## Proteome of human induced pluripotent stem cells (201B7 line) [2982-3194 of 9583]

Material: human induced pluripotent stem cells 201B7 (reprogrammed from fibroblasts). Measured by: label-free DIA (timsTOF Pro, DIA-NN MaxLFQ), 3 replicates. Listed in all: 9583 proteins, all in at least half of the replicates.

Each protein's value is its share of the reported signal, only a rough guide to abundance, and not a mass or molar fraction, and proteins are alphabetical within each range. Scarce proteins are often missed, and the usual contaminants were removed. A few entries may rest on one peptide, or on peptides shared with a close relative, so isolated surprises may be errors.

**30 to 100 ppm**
Phosphatidylserine lipase ABHD16A (ABHD16A); Complex I assembly factor ACAD9, mitochondrial (ACAD9); Adenosine deaminase (ADA); Axin interactor, dorsalization-associated protein (AIDA); Aminoacyl tRNA synthase complex-interacting multifunctional protein 1 (AIMP1); A-kinase anchor protein 1, mitochondrial (AKAP1); A-kinase anchor protein 17A (AKAP17A); RNA demethylase ALKBH5 (ALKBH5); Ankyrin repeat domain-containing protein 17 (ANKRD17); AP-3 complex subunit mu-2 (AP3M2); AP-3 complex subunit sigma-1 (AP3S1).
DNA dC->dU-editing enzyme APOBEC-3B (APOBEC3B); DCC-interacting protein 13-alpha (APPL1); Arginase-2, mitochondrial (ARG2); Rho GTPase-activating protein 8 (ARHGAP8); Rho guanine nucleotide exchange factor 1 (ARHGEF1); Arsenite methyltransferase (AS3MT); Activating signal cointegrator 1 complex subunit 1 (ASCC1); Renin receptor (ATP6AP2); V-type proton ATPase 116 kDa subunit a 2 (ATP6V0A2); All-trans retinoic acid-induced differentiation factor (ATRAID); Ataxin-2 (ATXN2).
BAG family molecular chaperone regulator 5 (BAG5); Serine hydrolase BPHL (BPHL); Lys-63-specific deubiquitinase BRCC36 (BRCC3); Carbonic anhydrase 14 (CA14); CaM kinase-like vesicle-associated protein (CAMKV); Cytosolic arginine sensor for mTORC1 subunit 2 (CASTOR2); Coiled-coil domain-containing protein 134 (CCDC134); Coiled-coil domain-containing protein 9 (CCDC9); Cyclin-K (CCNK); Cyclin-dependent kinase 12 (CDK12); Cyclin-dependent kinase 18 (CDK18).
CUGBP Elav-like family member 2 (CELF2); Centrosomal protein of 85 kDa (CEP85); Cilia- and flagella-associated protein 20 (CFAP20); Chromosome alignment-maintaining phosphoprotein 1 (CHAMP1); Chromodomain-helicase-DNA-binding protein 8 (CHD8); Charged multivesicular body protein 1a (CHMP1A); Calcineurin B homologous protein 1 (CHP1); CCR4-NOT transcription complex subunit 4 (CNOT4); Coronin-2A (CORO2A); Cytochrome c oxidase assembly protein COX20, mitochondrial (COX20); Carbamoyl-phosphate synthase [ammonia], mitochondrial (CPS1).
Casein kinase I isoform epsilon (CSNK1E); Uncharacterized protein CXorf38 (CXorf38); NADH-cytochrome b5 reductase 2 (CYB5R2); DDB1- and CUL4-associated factor 1 (DCAF1); Discoidin, CUB and LCCL domain-containing protein 2 (DCBLD2); DnaJ homolog subfamily B member 5 (DNAJB5); DnaJ homolog subfamily C member 3 (DNAJC3); Dynein light chain 2, cytoplasmic (DYNLL2); Polycomb protein EED (EED); ELMO domain-containing protein 2 (ELMOD2); Endonuclease G, mitochondrial (ENDOG).
Epidermal growth factor receptor substrate 15 (EPS15); Exocyst complex component 3 (EXOC3); Exocyst complex component 5 (EXOC5); Protein FAM83D (FAM83D); Filamin-binding LIM protein 1 (FBLIM1); Four and a half LIM domains protein 3 (FHL3); Ferritin heavy chain (FTH1); ADP-ribosylation factor-binding protein GGA2 (GGA2); Glutaredoxin-1 (GLRX); Mannose-1-phosphate guanylyltransferase regulatory subunit alpha (GMPPA); Guanine nucleotide-binding protein G(o) subunit alpha (GNAO1).
Golgi integral membrane protein 4 (GOLIM4); Gasdermin-D (GSDMD); Beta-hexosaminidase subunit alpha (HEXA); Helicase-like transcription factor (HLTF); Heterogeneous nuclear ribonucleoprotein D-like (HNRNPDL); Putative heat shock protein HSP 90-alpha A4 (HSP90AA4P); Basement membrane-specific heparan sulfate proteoglycan core protein (HSPG2); Hyccin (HYCC1); Isocitrate dehydrogenase [NAD] subunit beta, mitochondrial (IDH3B); Inositol monophosphatase 2 (IMPA2); Protein IMPACT (IMPACT).
Integrator complex subunit 13 (INTS13); Integrator complex subunit 2 (INTS2); Integrator complex subunit 9 (INTS9); Integrin alpha-6 (ITGA6); Junction plakoglobin (JUP); 3-ketodihydrosphingosine reductase (KDSR); Kelch-like ECH-associated protein 1 (KEAP1); Alpha-ketoglutarate dehydrogenase component 4 (KGD4); KH domain-containing, RNA-binding, signal transduction-associated protein 3 (KHDRBS3); Serine beta-lactamase-like protein LACTB, mitochondrial (LACTB); Lebercilin (LCA5).
LEM domain-containing protein 2 (LEMD2); RNA polymerase-associated protein LEO1 (LEO1); Protein lin-7 homolog C (LIN7C); Leucine-rich repeat and WD repeat-containing protein 1 (LRWD1); Melanoma-associated antigen D1 (MAGED1); m-AAA protease-interacting protein 1, mitochondrial (MAIP1); Protein MAK16 homolog (MAK16); Dual specificity mitogen-activated protein kinase kinase 2 (MAP2K2); MAP7 domain-containing protein 1 (MAP7D1); MAP kinase-activated protein kinase 3 (MAPKAPK3); Serine/threonine-protein kinase greatwall (MASTL).
Mitochondrial antiviral-signaling protein (MAVS); Mini-chromosome maintenance complex-binding protein (MCMBP); Magnesium-dependent phosphatase 1 (MDP1); Mediator of RNA polymerase II transcription subunit 14 (MED14); Mediator of RNA polymerase II transcription subunit 23 (MED23); Mediator of RNA polymerase II transcription subunit 25 (MED25); N(6)-adenosine-methyltransferase catalytic subunit METTL3 (METTL3); Mitofusin-2 (MFN2); Mitochondrial genome maintenance exonuclease 1 (MGME1); Microsomal glutathione S-transferase 2 (MGST2); Transport and Golgi organization protein 1 homolog (MIA3).
Protein Mis18-alpha (MIS18A); Protein MON2 homolog (MON2); Large ribosomal subunit protein uL18m (MRPL18); Large ribosomal subunit protein bL33m (MRPL33); Small ribosomal subunit protein uS11m (MRPS11); Small ribosomal subunit protein mS40 (MRPS18B); Small ribosomal subunit protein uS2m (MRPS2); Mucin-1 (MUC1); Myosin-14 (MYH14); N-alpha-acetyltransferase 20 (NAA20); Nicotinate phosphoribosyltransferase (NAPRT).
Kinetochore protein NDC80 homolog (NDC80); Sialidase-1 (NEU1); NHL repeat-containing protein 2 (NHLRC2); NOP protein chaperone 1 (NOPCHAP1); Nuclear respiratory factor 1 (NRF1); Diphosphoinositol polyphosphate phosphohydrolase 2 (NUDT4); Nuclear pore complex protein Nup85 (NUP85); O9999-6; Olfactomedin-like protein 3 (OLFML3); Esterase OVCA2 (OVCA2); RNA polymerase II-associated factor 1 homolog (PAF1).
Pyruvate carboxylase, mitochondrial (PC); Protocadherin-1 (PCDH1); Polycomb group RING finger protein 2 (PCGF2); Phosducin-like protein (PDCL); Peflin (PEF1); Peroxisomal biogenesis factor 19 (PEX19); PH-interacting protein (PHIP); Plastin-1 (PLS1); Protein O-glucosyltransferase 1 (POGLUT1); DNA polymerase delta subunit 2 (POLD2); DNA polymerase epsilon catalytic subunit A (POLE).
DNA-directed RNA polymerases I and III subunit RPAC2 (POLR1D); DNA-directed RNA polymerase I subunit RPA43 (POLR1F); DNA-directed RNA polymerase III subunit RPC1 (POLR3A); DNA-directed RNA polymerase III subunit RPC3 (POLR3C); DNA-directed RNA polymerase, mitochondrial (POLRMT); Ribonuclease P protein subunit p29 (POP4); Protein phosphatase 1A (PPM1A); Calcineurin subunit B type 1 (PPP3R1); PSME3-interacting protein (PSME3IP1); Proteasome assembly chaperone 3 (PSMG3); Phosphatidylserine synthase 1 (PTDSS1).
Peptidyl-tRNA hydrolase 2, mitochondrial (PTRH2); Pseudouridine-5'-phosphatase (PUDP); Pumilio homolog 1 (PUM1); Transcriptional regulator protein Pur-beta (PURB); Transcriptional regulator QRICH1 (QRICH1); R3H and coiled-coil domain-containing protein 1 (R3HCC1); Ras-related protein Rab-8B (RAB8B); Probable arginine--tRNA ligase, mitochondrial (RARS2); RNA-binding protein 27 (RBM27); RNA-binding protein 6 (RBM6); RNA-binding protein 7 (RBM7).
RNA-binding motif, single-stranded-interacting protein 1 (RBMS1); RNA-binding motif protein, X-linked 2 (RBMX2); RalBP1-associated Eps domain-containing protein 1 (REPS1); Rho-related GTP-binding protein RhoG (RHOG); Ribosomal oxygenase 1 (RIOX1); Ribose-5-phosphate isomerase (RPIA); Pseudouridylate synthase RPUSD2 (RPUSD2); Ribosome-binding protein 1 (RRBP1); Ribonucleoside-diphosphate reductase subunit M2 B (RRM2B); RUN and FYVE domain-containing protein 1 (RUFY1); Sec1 family domain-containing protein 2 (SCFD2).
Succinate dehydrogenase [ubiquinone] cytochrome b small subunit, mitochondrial (SDHD); Equilibrative nucleoside transporter 2 (SLC29A2); Kanadaptin (SLC4A1AP); Structural maintenance of chromosomes flexible hinge domain-containing protein 1 (SMCHD1); Essential MCU regulator, mitochondrial (SMDT1); Sorting nexin-9 (SNX9); Spatacsin (SPG11); Protein SSXT (SS18); Signal transducing adapter molecule 1 (STAM); Translational activator of cytochrome c oxidase 1 (TACO1); THO complex subunit 7 (THOC7).
Transmembrane protein 106B (TMEM106B); Dolichyl-diphosphooligosaccharide--protein glycosyltransferase subunit TMEM258 (TMEM258); Thiol S-methyltransferase TMT1A (TMT1A); TOX high mobility group box family member 4 (TOX4); Trafficking protein particle complex subunit 8 (TRAPPC8); Tripartite motif-containing protein 2 (TRIM2); Transformation/transcription domain-associated protein (TRRAP); Tumor susceptibility gene 101 protein (TSG101); TELO2-interacting protein 1 homolog (TTI1); Tubulin beta-2B chain (TUBB2B); Gamma-tubulin complex component 4 (TUBGCP4).
Splicing factor U2AF 35 kDa subunit (U2AF1); E3 ubiquitin-protein ligase UBR2 (UBR2); UTP--glucose-1-phosphate uridylyltransferase (UGP2); Probable U3 small nucleolar RNA-associated protein 11 (UTP11); Protein virilizer homolog (VIRMA); Wings apart-like protein homolog (WAPL); WAS/WASL-interacting protein family member 2 (WIPF2); DNA repair protein XRCC4 (XRCC4); Protein YIPF4 (YIPF4); Splicing factor YJU2 (YJU2); Zinc finger protein 175 (ZNF175).
Zinc finger protein 483 (ZNF483); Zinc finger protein 787 (ZNF787); Zinc finger protein 830 (ZNF830); Protein zwilch homolog (ZWILCH).